Protein abundance in the adult C57BL/6 mouse cerebellum, with and without prenatal methylmercury exposure (rows 1–254 of 2287)

The cerebellum was taken from adult C57BL/6 mice aged about three to four months. Half of the animals had been exposed before birth to low-dose methylmercury (0.2 ppm in drinking water), and the rest were unexposed controls; both groups are pooled here. Methylmercury is an environmental pollutant that crosses the placenta and the blood–brain barrier, and the cerebellum is one of its known targets in the nervous system.

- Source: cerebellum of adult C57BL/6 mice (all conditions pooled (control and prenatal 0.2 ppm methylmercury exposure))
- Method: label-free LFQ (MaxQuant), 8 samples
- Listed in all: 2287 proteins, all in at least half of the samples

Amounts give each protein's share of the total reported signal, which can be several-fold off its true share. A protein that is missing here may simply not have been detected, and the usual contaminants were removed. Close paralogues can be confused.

rank,symbol,name,share (ppm),found in
1,Mbp,Myelin basic protein,41000,8/8
2,Ckb,Creatine kinase B-type,29000,8/8
3,Tubb4b,Tubulin beta-4B chain,26000,8/8
4,Gapdh,Glyceraldehyde-3-phosphate dehydrogenase,17000,8/8
5,Hbb-b1/Hbb-b2,Hemoglobin subunit beta-1,17000,8/8
6,Atp1a2,Sodium/potassium-transporting ATPase subunit alpha-2,17000,8/8
7,Tuba1b,Tubulin alpha-1B chain,16000,8/8
8,Ppia,Peptidyl-prolyl cis-trans isomerase A,14000,8/8
9,Atp1b1,Sodium/potassium-transporting ATPase subunit beta-1,12000,8/8
10,Plp1,Myelin proteolipid protein,11000,8/8
11,Ywhae,14-3-3 protein epsilon,10000,8/8
12,Tpi1,Triosephosphate isomerase,10000,8/8
13,Slc25a4,ADP/ATP translocase 1,9500,8/8
14,Eno1,Alpha-enolase,8100,8/8
15,Dpysl2,Dihydropyrimidinase-related protein 2,8000,8/8
16,Tubb2a,Tubulin beta-2A chain,8000,8/8
17,Aldoc,Fructose-bisphosphate aldolase C,7900,8/8
18,Hspa8,Heat shock cognate 71 kDa protein,7500,8/8
19,Eef1a1,Elongation factor 1-alpha 1,7300,8/8
20,Tubb4a,Tubulin beta-4A chain,7100,8/8
21,Glul,Glutamine synthetase,6900,8/8
22,Hba,Hemoglobin subunit alpha,6500,8/8
23,Sncb,Beta-synuclein,6500,8/8
24,Pkm,Pyruvate kinase PKM,6200,8/8
25,Gnao1,Guanine nucleotide-binding protein G(o) subunit alpha,6200,8/8
26,Aldoa,Fructose-bisphosphate aldolase A,6200,8/8
27,Stxbp1,Syntaxin-binding protein 1,6000,8/8
28,Ldhb,L-lactate dehydrogenase B chain,5700,8/8
29,Slc25a3,Solute carrier family 25 member 3,5700,8/8
30,Calm3/Calm2/Calm1/…,Calmodulin-3,5600,8/8
31,Atp1b2,Sodium/potassium-transporting ATPase subunit beta-2,5300,8/8
32,Pgam1,Phosphoglycerate mutase 1,4900,8/8
33,Atp1a3,Sodium/potassium-transporting ATPase subunit alpha-3,4900,8/8
34,Gnb1,Guanine nucleotide-binding protein G(I)/G(S)/G(T) subunit beta-1,4800,8/8
35,Tuba1a,Tubulin alpha-1A chain,4700,8/8
36,Mtco2,Cytochrome c oxidase subunit 2,4600,8/8
37,Pgk1,Phosphoglycerate kinase 1,4600,8/8
38,Cfl1,Cofilin-1,4600,8/8
39,Pebp1,Phosphatidylethanolamine-binding protein 1,4400,8/8
40,Slc25a5,ADP/ATP translocase 2,4400,8/8
41,Atp1a1,Sodium/potassium-transporting ATPase subunit alpha-1,4300,8/8
42,Slc1a3,Excitatory amino acid transporter 1,4100,8/8
43,Eno2,Gamma-enolase,3900,8/8
44,Ca2,Carbonic anhydrase 2,3800,8/8
45,Vdac1,Non-selective voltage-gated ion channel VDAC1,3700,8/8
46,Ywhaz,14-3-3 protein zeta/delta,3500,8/8
47,H1-3,Histone H1.3,3400,8/8
48,Ndufa4,Cytochrome c oxidase subunit NDUFA4,3400,8/8
49,Stx1b,Syntaxin-1B,3400,8/8
50,Tuba4a,Tubulin alpha-4A chain,3400,8/8
51,Hsp90ab1,Heat shock protein HSP 90-beta,3300,8/8
52,H2ac12/H2aj/H2ac4/…,Histone H2A type 1-H,3300,8/8
53,Gstm1,Glutathione S-transferase Mu 1,3200,8/8
54,Cltc,Clathrin heavy chain 1,3100,8/8
55,Pvalb,Parvalbumin alpha,3000,8/8
56,Alb,Albumin,3000,8/8
57,Hnrnpa2b1,Heterogeneous nuclear ribonucleoproteins A2/B1,3000,8/8
58,Tubb5,Tubulin beta-5 chain,2900,8/8
59,Calb1,Calbindin,2900,8/8
60,Pcp4,Calmodulin regulator protein PCP4,2600,8/8
61,S100b,Protein S100-B,2600,8/8
62,Syp,Synaptophysin,2600,8/8
63,Ppp3ca,Protein phosphatase 3 catalytic subunit alpha,2600,8/8
64,Hint1,Adenosine 5'-monophosphoramidase HINT1,2500,8/8
65,Syn1,Synapsin-1,2400,8/8
66,Gpi,Glucose-6-phosphate isomerase,2300,8/8
67,Dnm1,Dynamin-1,2300,8/8
68,Vsnl1,Visinin-like protein 1,2200,8/8
69,Thy1,Thy-1 membrane glycoprotein,2200,8/8
70,Ndrg2,Protein NDRG2,2200,8/8
71,Atp2b2,Plasma membrane calcium-transporting ATPase 2,2200,8/8
72,Tubb3,Tubulin beta-3 chain,2200,8/8
73,Snap25,Synaptosomal-associated protein 25,2100,8/8
74,Nsf,Vesicle-fusing ATPase,2100,8/8
75,Gnb2,Guanine nucleotide-binding protein G(I)/G(S)/G(T) subunit beta-2,2000,8/8
76,Gdi1,Rab GDP dissociation inhibitor alpha,2000,8/8
77,Septin7,Septin-7,2000,8/8
78,Ca8,Carbonic anhydrase-related protein,2000,8/8
79,Ywhag,14-3-3 protein gamma,2000,8/8
80,Slc1a2,Excitatory amino acid transporter 2,2000,8/8
81,Ndufa13,NADH dehydrogenase [ubiquinone] 1 alpha subcomplex subunit 13,1900,8/8
82,Vim,Vimentin,1900,8/8
83,Nptn,Neuroplastin,1900,8/8
84,Cadm3,Cell adhesion molecule 3,1900,8/8
85,Nup85,Nuclear pore complex protein Nup85,1900,5/8
86,Syt2,Synaptotagmin-2,1900,8/8
87,Ncam1,Neural cell adhesion molecule 1,1900,8/8
88,Hist1h2bp/H2bc12/H2bc4/…,Histone H2B type 1-P,1900,8/8
89,Sh3gl2,Endophilin-A1,1900,8/8
90,Gpm6a,Neuronal membrane glycoprotein M6-a,1900,8/8
91,Mog,Myelin-oligodendrocyte glycoprotein,1800,8/8
92,Acot7,Cytosolic acyl coenzyme A thioester hydrolase,1800,8/8
93,Hnrnpd,Heterogeneous nuclear ribonucleoprotein D0,1800,8/8
94,Camk2b,Calcium/calmodulin-dependent protein kinase type II subunit beta,1700,8/8
95,Cox6b1,Cytochrome c oxidase subunit 6B1,1700,8/8
96,Atp6v1a,V-type proton ATPase catalytic subunit A,1700,8/8
97,Hnrnpa0,Heterogeneous nuclear ribonucleoprotein A0,1700,8/8
98,Crmp1,Dihydropyrimidinase-related protein 1,1700,8/8
99,Cplx2,Complexin-2,1700,8/8
100,Nefl,Neurofilament light polypeptide,1700,8/8
101,Ywhaq,14-3-3 protein theta,1700,8/8
102,Uchl1,Ubiquitin carboxyl-terminal hydrolase isozyme L1,1700,8/8
103,Mt1,Metallothionein-1,1700,8/8
104,Rab3a,Ras-related protein Rab-3A,1700,8/8
105,Cox6c,Cytochrome c oxidase subunit 6C,1600,8/8
106,Amph,Amphiphysin,1600,8/8
107,Ptms,Parathymosin,1600,8/8
108,Vdac2,Non-selective voltage-gated ion channel VDAC2,1500,8/8
109,Hnrnpk,Heterogeneous nuclear ribonucleoprotein K,1500,8/8
110,Hnrnpu,Heterogeneous nuclear ribonucleoprotein U,1500,8/8
111,Gpm6b,Neuronal membrane glycoprotein M6-b,1500,8/8
112,Cltb,Clathrin light chain B,1500,8/8
113,Srsf3,Serine/arginine-rich splicing factor 3,1500,8/8
114,Hsp90aa1,Heat shock protein HSP 90-alpha,1400,8/8
115,Atp6v0d1,V-type proton ATPase subunit d 1,1400,8/8
116,Clta,Clathrin light chain A,1400,8/8
117,Prdx1,Peroxiredoxin-1,1400,8/8
118,Txn,Thioredoxin,1400,8/8
119,Mapt,Microtubule-associated protein tau,1400,8/8
120,Hnrnpa3,Heterogeneous nuclear ribonucleoprotein A3,1400,8/8
121,Map6,Microtubule-associated protein 6,1400,8/8
122,Ywhah,14-3-3 protein eta,1400,8/8
123,Sarnp,SAP domain-containing ribonucleoprotein,1300,8/8
124,Ina,Alpha-internexin,1300,8/8
125,Pura,Transcriptional activator protein Pur-alpha,1300,8/8
126,Canx,Calnexin,1300,8/8
127,Calb2,Calretinin,1300,8/8
128,Rac1/Rac3,Ras-related C3 botulinum toxin substrate 1,1300,8/8
129,Sumo2,Small ubiquitin-related modifier 2,1300,8/8
130,Ak1,Adenylate kinase isoenzyme 1,1300,8/8
131,Fus,RNA-binding protein FUS,1300,8/8
132,Mt3,Metallothionein-3,1200,8/8
133,Slc25a11,Mitochondrial 2-oxoglutarate/malate carrier protein,1200,8/8
134,Marcks,Myristoylated alanine-rich C-kinase substrate,1200,8/8
135,Uba52/Rps27a/Ubb/…,Ubiquitin-ribosomal protein eL40 fusion protein,1200,8/8
136,Dbi,Acyl-CoA-binding protein,1200,8/8
137,Gstp1,Glutathione S-transferase P 1,1200,8/8
138,H1-4,Histone H1.4,1200,8/8
139,Fkbp1a,Peptidyl-prolyl cis-trans isomerase FKBP1A,1200,8/8
140,Syn2,Synapsin-2,1200,8/8
141,Tppp,Tubulin polymerization-promoting protein,1200,8/8
142,Ldha,L-lactate dehydrogenase A chain,1200,8/8
143,Hmgb1,High mobility group protein B1,1200,8/8
144,Pacsin1,Protein kinase C and casein kinase substrate in neurons protein 1,1200,8/8
145,Pfn1,Profilin-1,1200,8/8
146,Ahcyl1,S-adenosylhomocysteine hydrolase-like protein 1,1200,8/8
147,Hspa5,Endoplasmic reticulum chaperone BiP,1200,8/8
148,Cntn1,Contactin-1,1100,8/8
149,Vdac3,Non-selective voltage-gated ion channel VDAC3,1100,8/8
150,Csrp1,Cysteine and glycine-rich protein 1,1100,8/8
151,Negr1,Neuronal growth regulator 1,1100,8/8
152,Rab6b,Ras-related protein Rab-6B,1100,8/8
153,Syngr1,Synaptogyrin-1,1100,8/8
154,Tpm3,Tropomyosin alpha-3 chain,1100,8/8
155,Tkt,Transketolase,1100,8/8
156,Sirpa,Tyrosine-protein phosphatase non-receptor type substrate 1,1100,8/8
157,Sirt2,NAD-dependent protein deacetylase sirtuin-2,1100,8/8
158,Rhoa,Transforming protein RhoA,1100,8/8
159,Hnrnpdl,Heterogeneous nuclear ribonucleoprotein D-like,1100,8/8
160,Prdx2,Peroxiredoxin-2,1100,8/8
161,Prdx4,Peroxiredoxin-4,1100,8/8
162,Dpysl4,Dihydropyrimidinase-related protein 4,1100,8/8
163,Cdc42,Cell division control protein 42 homolog,1000,8/8
164,Pcbp1,Poly(rC)-binding protein 1,1000,8/8
165,Anxa5,Annexin A5,1000,8/8
166,Rida,2-iminobutanoate/2-iminopropanoate deaminase,1000,8/8
167,Atp6v1e1,V-type proton ATPase subunit E 1,1000,8/8
168,Cotl1,Coactosin-like protein,1000,8/8
169,Nme1,Nucleoside diphosphate kinase A,1000,8/8
170,Phyhipl,Phytanoyl-CoA hydroxylase-interacting protein-like,1000,8/8
171,Septin11,Septin-11,1000,8/8
172,Ogdh,2-oxoglutarate dehydrogenase complex component E1,1000,8/8
173,Pdia3,Protein disulfide-isomerase A3,1000,8/8
174,Pcbp2,Poly(rC)-binding protein 2,990,8/8
175,Hnrnph1,Heterogeneous nuclear ribonucleoprotein H,990,8/8
176,Prrt2,Proline-rich transmembrane protein 2,980,8/8
177,Rims1,Regulating synaptic membrane exocytosis protein 1,970,8/8
178,Eef1b,Elongation factor 1-beta,970,8/8
179,Ndufs5,NADH dehydrogenase [ubiquinone] iron-sulfur protein 5,960,8/8
180,Glo1,Lactoylglutathione lyase,960,8/8
181,Asrgl1,Isoaspartyl peptidase/L-asparaginase,960,8/8
182,Hnrnpl,Heterogeneous nuclear ribonucleoprotein L,950,8/8
183,Uba1,Ubiquitin-like modifier-activating enzyme 1,950,8/8
184,Stip1,Stress-induced-phosphoprotein 1,940,8/8
185,Hk1,Hexokinase-1,940,8/8
186,Bsn,Protein bassoon,930,8/8
187,Rplp2,Large ribosomal subunit protein P2,920,8/8
188,Ppp2ca,Serine/threonine-protein phosphatase 2A catalytic subunit alpha isoform,920,8/8
189,Ap2m1,AP-2 complex subunit mu,920,8/8
190,Aqp4,Aquaporin-4,910,8/8
191,Arhgdia,Rho GDP-dissociation inhibitor 1,910,8/8
192,Lasp1,LIM and SH3 domain protein 1,900,8/8
193,Mt2,Metallothionein-2,900,8/8
194,Nefh,Neurofilament heavy polypeptide,890,8/8
195,Igsf8,Immunoglobulin superfamily member 8,890,8/8
196,Sod1,Superoxide dismutase [Cu-Zn],890,8/8
197,Map1a,Microtubule-associated protein 1A,880,8/8
198,Hdgf,Hepatoma-derived growth factor,880,8/8
199,Atp2a2,Sarcoplasmic/endoplasmic reticulum calcium ATPase 2,880,8/8
200,Tagln3,Transgelin-3,870,8/8
201,Tceal5,Transcription elongation factor A protein-like 5,870,8/8
202,Rap1a,Ras-related protein Rap-1A,860,8/8
203,Slc4a4,Electrogenic sodium bicarbonate cotransporter 1,860,8/8
204,Ntm,Neurotrimin,860,8/8
205,Vcp,Transitional endoplasmic reticulum ATPase,860,8/8
206,Calr,Calreticulin,850,8/8
207,Hspa4,Heat shock 70 kDa protein 4,850,8/8
208,Anp32a,Acidic leucine-rich nuclear phosphoprotein 32 family member A,850,8/8
209,Ppp2r1a,Serine/threonine-protein phosphatase 2A 65 kDa regulatory subunit A alpha isoform,830,8/8
210,Ywhab,14-3-3 protein beta/alpha,830,8/8
211,Cbr1,Carbonyl reductase [NADPH] 1,820,8/8
212,Rpl11,Large ribosomal subunit protein uL5,810,8/8
213,Immt,MICOS complex subunit Mic60,810,8/8
214,Snap91,Clathrin coat assembly protein AP180,810,8/8
215,Rtn1,Reticulon-1,810,8/8
216,Nfasc,Neurofascin,800,8/8
217,Tanc1,Protein TANC1,800,5/8
218,Sfxn3,Sideroflexin-3,800,8/8
219,Syt1,Synaptotagmin-1,790,8/8
220,Pgrmc1,Membrane-associated progesterone receptor component 1,780,8/8
221,Prkcg,Protein kinase C gamma type,780,8/8
222,Ddx5,Probable ATP-dependent RNA helicase DDX5,780,8/8
223,Sv2a,Synaptic vesicle glycoprotein 2A,770,8/8
224,Matr3,Matrin-3,770,8/8
225,Slc25a22,Mitochondrial glutamate carrier 1,760,8/8
226,Gnaq,Guanine nucleotide-binding protein G(q) subunit alpha,750,8/8
227,Sfxn5,Sideroflexin-5,740,8/8
228,Qdpr,Dihydropteridine reductase,740,8/8
229,Prdx6,Peroxiredoxin-6,740,8/8
230,Bcan,Brevican core protein,740,8/8
231,Slc12a5,Solute carrier family 12 member 5,740,8/8
232,Mrps23,Small ribosomal subunit protein mS23,740,8/8
233,Park7,Parkinson disease protein 7 homolog,740,8/8
234,Rps19,Small ribosomal subunit protein eS19,740,8/8
235,Tppp3,Tubulin polymerization-promoting protein family member 3,740,8/8
236,Nefm,Neurofilament medium polypeptide,720,8/8
237,Fbxo41,F-box only protein 41,720,8/8
238,Gap43,Neuromodulin,720,8/8
239,Hpcal1,Hippocalcin-like protein 1,720,8/8
240,Dstn,Destrin,710,8/8
241,Gdi2,Rab GDP dissociation inhibitor beta,710,8/8
242,Rala,Ras-related protein Ral-A,710,8/8
243,Rpl18,Large ribosomal subunit protein eL18,700,8/8
244,Rab1a,Ras-related protein Rab-1A,700,8/8
245,Arpc1a,Actin-related protein 2/3 complex subunit 1A,700,8/8
246,Atp2b1,Plasma membrane calcium-transporting ATPase 1,700,8/8
247,Ptma,Prothymosin alpha,690,8/8
248,Septin5,Septin-5,680,8/8
249,Sacs,Sacsin,680,8/8
250,Capza2,F-actin-capping protein subunit alpha-2,670,8/8
251,Smarcd1,SWI/SNF-related matrix-associated actin-dependent regulator of chromatin subfamily D member 1,670,6/8
252,Mif,Macrophage migration inhibitory factor,670,8/8
253,Slc6a1,Sodium- and chloride-dependent GABA transporter 1,670,8/8
254,Homer3,Homer protein homolog 3,670,8/8

Myelin basic protein and proteolipid protein rank near the top, reflecting the myelinated white matter of the cerebellum. Other leading proteins include astrocyte and Bergmann glia markers (glutamine synthetase, the glutamate transporter Slc1a3), aldolase C, the neuronal Na+/K+-ATPase alpha-3 subunit and many glycolytic enzymes. Hemoglobin chains come from blood that remains in the tissue.